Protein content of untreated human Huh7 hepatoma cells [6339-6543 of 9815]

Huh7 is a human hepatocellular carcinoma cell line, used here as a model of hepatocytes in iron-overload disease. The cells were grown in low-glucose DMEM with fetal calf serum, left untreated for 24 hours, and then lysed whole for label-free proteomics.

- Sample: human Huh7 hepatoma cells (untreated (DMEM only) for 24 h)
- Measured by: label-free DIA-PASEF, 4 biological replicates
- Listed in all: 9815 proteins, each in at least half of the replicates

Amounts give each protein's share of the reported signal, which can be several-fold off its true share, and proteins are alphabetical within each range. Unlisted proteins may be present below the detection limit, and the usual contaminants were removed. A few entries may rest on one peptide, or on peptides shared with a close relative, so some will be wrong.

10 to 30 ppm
- ABCC1
- ACBD7
- ACTR6
- AFF1
- AGGF1
- AGMO
- AGPAT5
- ALAS1
- ALDH1L2
- ALG10/ALG10B
- ALG3
- ANAPC13
- AP4M1
- APBB1
- ARHGEF28
- ARID4A
- ATP11A
- B3GALT6
- B3GNT2
- BANP
- BCKDK
- BCOR
- BCORL1
- BGN
- BIN3
- BOLA3
- BRF1
- BUD23
- CBX2
- CCNL1
- CCNL2
- CCR6
- CDC7
- CENPC
- CEP170B
- CEP192
- CEP290
- CHCHD10
- CHPF
- CHST12
- CLSTN3
- COMMD7
- CORO1A
- CRELD1
- CRYBG3
- CSNK1G1
- CSPP1
- CTH
- CYBA
- D2HGDH
- DCAF4L2
- DCBLD1
- DEPDC1B
- DESI2
- DMTN
- DMWD
- DNAJC30
- DNMT3B
- DPAGT1
- DPCD
- DSN1
- DYM
- DYRK1A
- ERI3
- EYA3
- FARP2
- FERMT3
- FHIP1B
- FIG4
- FOXJ3
- GALK2
- GEMIN7
- GFER
- GLRX2
- GNAZ
- GREB1L
- GRPEL2
- HECTD4
- HHEX
- HRAS
- IFT122
- INO80
- KAT8
- KDM8
- KIF18A
- KLHL12
- KMT2B
- LRRC41
- MAD2L1BP
- MADD
- MAP2K6
- MCRS1
- MED9
- MERTK
- MFSD3
- MFSD4B
- MIS18BP1
- MKNK1
- MPV17L2
- MTMR14
- MTNAP1
- NAB2
- NAGS
- NCOA3
- NCOA4
- NDEL1
- NDUFB7
- NFIL3
- NGRN
- NISCH
- NR1H2
- NR2C2
- NSD3
- OBSL1
- ORMDL1
- ORMDL3
- OSBPL10
- OSGEPL1
- PASK
- PBLD
- PCDH17
- PCGF6
- PDK2
- PEX11B
- PEX19
- PIGBOS1
- PIK3C2B
- PIK3CA
- POMGNT1
- PPM1L
- PPP1R37
- PPP1R9B
- PRSS23
- PSMG2
- PTCD2
- PTPN12
- PTS
- PUS3
- PUSL1
- PXMP4
- QSER1
- RAB27A
- RAD54B
- RASGRF2
- REL
- RFXANK
- RGS10
- RGS12
- RMDN2
- ROBO2
- RPAIN
- RPLP0P6
- RPP25L
- RTN4IP1
- SCRN3
- SENP8
- SEPTIN6
- SFMBT1
- SGCE
- SLC20A1
- SLC22A23
- SLC25A40
- SLC25A44
- SLC27A5
- SLC29A3
- SLC35D2
- SLC39A6
- SLC4A11
- SLC7A6
- SLIT1
- SLX4
- SNRNP48
- SNX18
- SOS1
- SPIN1
- SPRY4
- SQOR
- SUPT20H
- SYNE1
- SYNE3
- TAF6L
- TC2N
- TGFBRAP1
- TGIF1
- TMC7
- TMEM147
- TNIP1
- TNS1
- TRAM2
- TRIQK
- UBALD1
- UBE2J2
- UBE2W
- UGCG
- USF1
- USP20
- WDR53
- XRCC3
- ZC2HC1A
- ZC3H12C
- ZMIZ1
- ZNF189
- ZNF384
- ZNF581
- ZNF804B